# UBQLN2 (Uncharacterized protein), Bos taurus [G5E628]

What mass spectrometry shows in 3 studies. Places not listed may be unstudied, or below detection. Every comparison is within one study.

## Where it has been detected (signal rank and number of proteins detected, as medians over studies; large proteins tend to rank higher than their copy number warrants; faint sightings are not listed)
• anterior pituitary — rank 1400 of 3800 (1 study)
• arcuate nucleus — rank 2200 of 4300 (1 study)
• testis — rank 2500 of 4400 (1 study)